Title: Proteome of human HEK293 cells carrying a dTAG-tagged PPP2CA, vehicle-treated (rows 1–392 of 9017)

These are HEK293 cells in which the endogenous PPP2CA gene was edited with CRISPR/Cas9 to carry a dTAG degron. PPP2CA is the catalytic subunit of protein phosphatase 2A, a major serine/threonine phosphatase. Here the cells received only the DMSO vehicle, and the total cell lysate was digested and measured without any enrichment.

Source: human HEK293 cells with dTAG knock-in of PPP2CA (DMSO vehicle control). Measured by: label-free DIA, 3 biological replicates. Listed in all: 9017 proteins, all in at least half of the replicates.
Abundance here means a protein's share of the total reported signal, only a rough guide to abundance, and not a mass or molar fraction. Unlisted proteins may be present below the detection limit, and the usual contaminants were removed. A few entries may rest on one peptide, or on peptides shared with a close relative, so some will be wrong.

H2AC21/H2AX [Q8IUE6]	2.6%
H4C1 [P62805]	2.4%
H1-2/H1-4 [P16403]	2.1%
TUBA1C/TUBA4A [Q9BQE3]	1.6%
H2BC12/H2BC13/H2BC14/… [O60814]	1.6%
H2AX [P16104]	1.5%
PPIA [P62937]	1.5%
RPS27A [P62979]	1.5%
EEF1A1/EEF1A1P5 [P68104]	1.1%
MIF [P14174]	1%
GAPDH [P04406]	0.96%
ACTG1 [P63261]	0.83%
HSPA1L [P34931]	0.82%
HSPA1A/HSPA1B [P0DMV8]	0.79%
ENO1/ENO2/ENO3 [P06733]	0.59%
LDHB [P07195]	0.54%
HSP90AA1/HSP90AB1 [P07900]	0.52%
TUBB/TUBB1/TUBB2A/… [P07437]	0.5%
HSP90AB1 [P08238]	0.47%
H2AC18/H2AC20 [Q6FI13]	0.46%
SFN/YWHAB/YWHAE/… [P31947]	0.46%
PRDX1 [Q06830]	0.45%
HSPA8 [P11142]	0.4%
TXN [P10599]	0.39%
RPL27A [P46776]	0.38%
TUBB4A/TUBB4B/TUBB8 [P04350]	0.38%
ALDOA [P04075]	0.37%
EEF2 [P13639]	0.37%
NME1/NME2 [P15531]	0.36%
HNRNPA1 [P09651]	0.36%
PFN1 [P07737]	0.34%
RPLP2 [P05387]	0.34%
RAN [P62826]	0.33%
HSPD1 [P10809]	0.33%
YWHAZ [P63104]	0.3%
CKB [P12277]	0.29%
LDHA [P00338]	0.28%
HNRNPC [P07910]	0.28%
CA2 [P00918]	0.27%
HNRNPA2B1 [P22626]	0.26%
RPS3 [P23396]	0.26%
RPL13 [P26373]	0.25%
YWHAE [P62258]	0.25%
TRAP1 [Q12931]	0.25%
HNRNPH1 [P31943]	0.25%
TUBA4A [P68366]	0.24%
HNRNPK [P61978]	0.24%
HNRNPU [Q00839]	0.23%
RPS4X [P62701]	0.23%
RPS25 [P62851]	0.23%
TAGLN2 [P37802]	0.23%
GSTP1 [P09211]	0.23%
EIF4A1/EIF4A2 [P60842]	0.23%
NCL [P19338]	0.22%
RPSA [P08865]	0.22%
HNRNPD [Q14103]	0.22%
H2BU1	0.22%
ACTBL2/ACTG1 [Q562R1]	0.22%
HSPE1 [P61604]	0.21%
SOD1 [P00441]	0.21%
VIM [P08670]	0.21%
RPS18 [P62269]	0.21%
DDX39A/DDX39B [O00148]	0.21%
RPL18 [Q07020]	0.21%
RPS9 [P46781]	0.21%
INA/NEFL/NEFM/… [Q16352]	0.2%
SLC25A5/SLC25A6 [P05141]	0.2%
RPL11 [P62913]	0.19%
RPL12 [P30050]	0.19%
MDH2 [P40926]	0.19%
SRSF3 [P84103]	0.19%
RPL22 [P35268]	0.19%
RPS8 [P62241]	0.19%
RPL32 [P62910]	0.18%
RAB33B [Q9H082]	0.18%
SLC25A4/SLC25A5/SLC25A6 [P12235]	0.18%
EIF5A/EIF5A2 [P63241]	0.18%
RPL7 [P18124]	0.18%
ARF1/ARF3/ARF4/… [P84077]	0.18%
PTGES3 [Q15185]	0.18%
RPS16 [P62249]	0.18%
CALM1/CALM2/CALM3 [P0DP23]	0.18%
RPL26 [P61254]	0.17%
NPM1 [P06748]	0.17%
EEF1G [P26641]	0.17%
PABPC1/PABPC1L [P11940]	0.17%
FLNA [P21333]	0.17%
RPS3A [P61247]	0.17%
TUBB3/TUBB4A/TUBB4B [Q13509]	0.17%
PKLR/PKM [P30613]	0.17%
RPL27 [P61353]	0.17%
HNRNPM [P52272]	0.17%
RPS14 [P62263]	0.17%
TPI1 [P60174]	0.17%
RPL4 [P36578]	0.17%
UCHL1 [P09936]	0.17%
HMGB1/HMGB2 [P09429]	0.16%
DDX17/DDX5 [Q92841]	0.16%
HNRNPR/SYNCRIP [O43390]	0.16%
RPL14 [P50914]	0.16%
UBA1 [P22314]	0.16%
RPL7A [P62424]	0.16%
TUBB4B [P68371]	0.16%
PKM [P14618]	0.16%
RPS13 [P62277]	0.16%
NME2/NME2P1 [P22392]	0.16%
NEFM [P07197]	0.15%
ATP5F1B [P06576]	0.15%
PARP1 [P09874]	0.15%
SUB1 [P53999]	0.15%
PGAM1 [P18669]	0.15%
HSP90B1 [P14625]	0.15%
RPS2 [P15880]	0.15%
RPS28 [P62857]	0.15%
PGK1 [P00558]	0.15%
PRDX6 [P30041]	0.15%
PCBP2/PCBP3 [Q15366]	0.15%
RACK1 [P63244]	0.15%
FUS [P35637]	0.14%
TALDO1 [P37837]	0.14%
RPL24 [P83731]	0.14%
RPL23A [P62750]	0.14%
YBX1 [P67809]	0.14%
MDH1 [P40925]	0.14%
TRIM28 [Q13263]	0.14%
RPS5 [P46782]	0.14%
EZR/MSN/RDX [P15311]	0.13%
H2AZ1/H2AZ2 [P0C0S5]	0.13%
GLO1 [Q04760]	0.13%
HNRNPDL [O14979]	0.13%
RPS6 [P62753]	0.13%
CCT8 [P50990]	0.13%
ANP32B [Q92688]	0.13%
SET [Q01105]	0.12%
HSPA2/HSPA8 [P54652]	0.12%
RPL13A [P40429]	0.12%
PA2G4 [Q9UQ80]	0.12%
HSPA5 [P11021]	0.12%
RPL31 [P62899]	0.12%
RPS23 [P62266]	0.12%
RPL15 [P61313]	0.12%
ATP5F1A [P25705]	0.12%
CFL1/CFL2 [P23528]	0.12%
RPL18A [Q02543]	0.12%
PHGDH [O43175]	0.11%
RPL38 [P63173]	0.11%
ILF3 [Q12906]	0.11%
SERBP1 [Q8NC51]	0.11%
SYNCRIP [O60506]	0.11%
RPLP0 [P05388]	0.11%
RPS19 [P39019]	0.11%
CCT2 [P78371]	0.11%
EEF1B2 [P24534]	0.11%
ANXA5 [P08758]	0.11%
PAICS [P22234]	0.11%
RPL23 [P62829]	0.11%
PHB2 [Q99623]	0.11%
FAU [P62861]	0.11%
NONO [Q15233]	0.11%
H3-2	0.11%
RPL5 [P46777]	0.1%
CCT4 [P50991]	0.1%
SLC25A3 [Q00325]	0.1%
CCT3 [P49368]	0.1%
HNRNPA3 [P51991]	0.1%
RBMX/RBMXL1 [P38159]	0.1%
ILF2 [Q12905]	0.099%
RPS10 [P46783]	0.098%
RPL36 [Q9Y3U8]	0.097%
PHB	0.097%
CALR [P27797]	0.097%
TKT [P29401]	0.097%
SRSF1 [Q07955]	0.096%
CCT7 [Q99832]	0.095%
NEFL [P07196]	0.095%
RPL3 [P39023]	0.095%
SNRPB [P14678]	0.094%
HNRNPF/HNRNPH1/HNRNPH2 [P52597]	0.094%
RPS20 [P60866]	0.092%
SNRPE [P62304]	0.091%
NASP [P49321]	0.091%
SNRNP200 [O75643]	0.091%
RPL10 [P27635]	0.089%
RPS15A [P62244]	0.089%
RPL10A [P62906]	0.088%
PCBP1 [Q15365]	0.088%
RPS7 [P62081]	0.087%
RPL17 [P18621]	0.087%
GANAB [Q14697]	0.086%
PRPF19 [Q9UMS4]	0.085%
CAP1 [Q01518]	0.085%
BSG [P35613]	0.085%
C1QBP [Q07021]	0.085%
RPL30 [P62888]	0.085%
RBBP4/RBBP7 [Q09028]	0.084%
RPL39/RPL39P5 [P62891]	0.084%
SNRPD3 [P62318]	0.084%
PEBP1 [P30086]	0.084%
PRDX3 [P30048]	0.083%
GSTO1 [P78417]	0.082%
PDIA3 [P30101]	0.082%
VDAC3 [Q9Y277]	0.081%
CCT5 [P48643]	0.081%
STMN1 [P16949]	0.081%
XRCC6 [P12956]	0.08%
AHCY [P23526]	0.08%
RPL21 [P46778]	0.08%
RPL6 [Q02878]	0.079%
STIP1 [P31948]	0.079%
PPIB [P23284]	0.079%
FABP5 [Q01469]	0.079%
DHX9 [Q08211]	0.078%
DDX5 [P17844]	0.077%
PSMA1 [P25786]	0.077%
RPS24 [P62847]	0.076%
CCT6A/CCT6B [P40227]	0.076%
KPNA2 [P52292]	0.075%
FASN [P49327]	0.074%
PARK7 [Q99497]	0.073%
AHNAK [Q09666]	0.073%
CLIC1 [O00299]	0.073%
TPM1/TPM3/TPM4 [P09493]	0.072%
PTBP2 [Q9UKA9]	0.072%
MYL6/MYL6B [P60660]	0.072%
PRPS1/PRPS2 [P60891]	0.071%
SRSF4/SRSF5/SRSF6 [Q08170]	0.071%
GPI [P06744]	0.07%
RPS21 [P63220]	0.07%
RPL19 [P84098]	0.07%
RPS12 [P25398]	0.07%
MTHFD1 [P11586]	0.07%
SNRNP70 [P08621]	0.07%
RPS11 [P62280]	0.069%
NACA	0.069%
RANBP1 [P43487]	0.069%
IMPDH2 [P12268]	0.068%
SSB [P05455]	0.068%
EEF1D [P29692]	0.067%
GART [P22102]	0.067%
HNRNPL [P14866]	0.066%
FSCN1 [Q16658]	0.066%
KHSRP [Q92945]	0.066%
TCP1 [P17987]	0.066%
UBE2N [P61088]	0.066%
LCP1/PLS1/PLS3 [P13796]	0.065%
TMPO	0.065%
G3BP1 [Q13283]	0.065%
NAP1L1 [P55209]	0.065%
IPO5/RANBP6 [O00410]	0.065%
AK2 [P54819]	0.064%
UBE2V1/UBE2V2 [Q13404]	0.064%
DDX21 [Q9NR30]	0.064%
RAB10/RAB13/RAB15/… [P61026]	0.064%
VDAC2 [P45880]	0.063%
ALDOC [P09972]	0.063%
UBE2M [P61081]	0.062%
PCNA [P12004]	0.062%
XRCC5 [P13010]	0.061%
HSPA9 [P38646]	0.061%
FKBP1A [P62942]	0.061%
MRPS7 [Q9Y2R9]	0.06%
FUBP1 [Q96AE4]	0.06%
VDAC1 [P21796]	0.06%
SHMT2 [P34897]	0.059%
TPM3 [P06753]	0.059%
SNRPD2 [P62316]	0.059%
PRDX2 [P32119]	0.058%
KPNB1 [Q14974]	0.058%
PTBP1 [P26599]	0.058%
ANXA2 [P07355]	0.058%
LRPPRC [P42704]	0.058%
MARCKS [P29966]	0.057%
OAT [P04181]	0.057%
RSL1D1 [O76021]	0.057%
IGF2BP1/IGF2BP2/IGF2BP3 [Q9NZI8]	0.057%
PSMA6 [P60900]	0.057%
ST13 [P50502]	0.057%
CS [O75390]	0.057%
ASNS [P08243]	0.057%
CANX [P27824]	0.057%
VCP [P55072]	0.056%
HDAC1/HDAC2 [Q13547]	0.056%
EIF4H [Q15056]	0.056%
DDX3X [O00571]	0.055%
SEC63 [Q9UGP8]	0.055%
RCC2 [Q9P258]	0.055%
CSE1L [P55060]	0.055%
RPS17 [P08708]	0.055%
SNRPD1 [P62314]	0.054%
ACLY [P53396]	0.054%
SUMO2 [P61956]	0.054%
HAS1 [Q92839]	0.053%
KHDRBS1 [Q07666]	0.053%
CTPS1 [P17812]	0.053%
RPS26 [P62854]	0.053%
RBM3 [P98179]	0.053%
EIF3C [Q99613]	0.052%
YWHAQ [P27348]	0.052%
EIF2S3 [P41091]	0.052%
COX4I1 [P13073]	0.051%
SAR1A/SAR1B [Q9NR31]	0.051%
ATP5MG [O75964]	0.051%
PUF60 [Q9UHX1]	0.051%
TARS1 [P26639]	0.05%
MAGOH/MAGOHB [P61326]	0.05%
CBR1 [P16152]	0.05%
FKBP4 [Q02790]	0.05%
HPRT1 [P00492]	0.05%
RPL34 [P49207]	0.049%
UBE2K [P61086]	0.049%
CYB5R3 [P00387]	0.049%
RUVBL2 [Q9Y230]	0.048%
SUPT16H [Q9Y5B9]	0.048%
HNRNPAB [Q99729]	0.048%
PSMA7 [O14818]	0.048%
U2AF2 [P26368]	0.047%
SRSF2 [Q01130]	0.047%
RPL8 [P62917]	0.047%
PRKCSH [P14314]	0.047%
MYH10/MYH9 [P35580]	0.046%
PSMB1 [P20618]	0.046%
FBL [P22087]	0.046%
SND1 [Q7KZF4]	0.046%
EIF1AX [P47813]	0.046%
RUVBL1 [Q9Y265]	0.046%
ATIC [P31939]	0.045%
CYCS [P99999]	0.045%
EIF4G1 [Q04637]	0.045%
YARS1 [P54577]	0.045%
EIF3E [P60228]	0.045%
CSTB [P04080]	0.045%
ANP32A/ANP32B [P39687]	0.045%
TMEM109 [Q9BVC6]	0.044%
ATP1A1/ATP1A3 [P05023]	0.044%
PSMA5 [P28066]	0.044%
PPA1 [Q15181]	0.044%
PLS3 [P13797]	0.044%
GPD2 [P43304]	0.044%
LRRC59 [Q96AG4]	0.044%
ABCF1 [Q8NE71]	0.043%
LTA4H [P09960]	0.043%
GOT2 [P00505]	0.043%
ARF4 [P18085]	0.043%
PCMT1 [P22061]	0.043%
ARPC4 [P59998]	0.043%
CLTC [Q00610]	0.043%
ACTN1/ACTN4 [P12814]	0.043%
DUT [P33316]	0.043%
MYBBP1A [Q9BQG0]	0.043%
HSPA4/HSPA4L/HSPH1 [P34932]	0.042%
PYGB/PYGL [P11216]	0.042%
GDI1/GDI2 [P31150]	0.042%
ZNF598 [Q86UK7]	0.042%
CDK1 [P06493]	0.042%
ESD [P10768]	0.042%
EIF3B [P55884]	0.042%
HNRNPH2 [P55795]	0.042%
RPS27/RPS27L [P42677]	0.042%
RPL9 [P32969]	0.042%
GNA12/GNA13 [Q03113]	0.042%
PNP [P00491]	0.041%
SSRP1 [Q08945]	0.041%
RPL35A [P18077]	0.041%
CAD [P27708]	0.041%
MACROH2A1/MACROH2A2 [O75367]	0.041%
OLA1 [Q9NTK5]	0.041%
PDIA6 [Q15084]	0.041%
TIMM13 [Q9Y5L4]	0.041%
PGRMC1 [O00264]	0.041%
RCC1 [P18754]	0.04%
PSAT1 [Q9Y617]	0.04%
APEX1 [P27695]	0.04%
BLMH [Q13867]	0.04%
IARS1 [P41252]	0.04%
CAPZA1/CAPZA2 [P52907]	0.04%
ECPAS [Q5VYK3]	0.04%
SFPQ [P23246]	0.04%
CAND1 [Q86VP6]	0.039%
CMPK1 [P30085]	0.039%
ATP5PO [P48047]	0.039%
EIF3K [Q9UBQ5]	0.039%
RPN1 [P04843]	0.039%
EIF3A [Q14152]	0.039%
ACTN4 [O43707]	0.039%
EWSR1 [Q01844]	0.039%
IPO7 [O95373]	0.039%
DYNC1H1 [Q14204]	0.039%
ELOB [Q15370]	0.039%
PPP2R1A [P30153]	0.038%
PSMA4 [P25789]	0.038%
KPNA7 [A9QM74]	0.038%
SRSF7 [Q16629]	0.038%

Histones, tubulins, translation elongation factors, glycolytic enzymes such as GAPDH, enolase and aldolase, and cytosolic chaperones of the HSP70 and HSP90 families rank highest, as expected for a whole-cell lysate of a proliferating line. Several ribonucleoproteins and 14-3-3 proteins are also among the most abundant.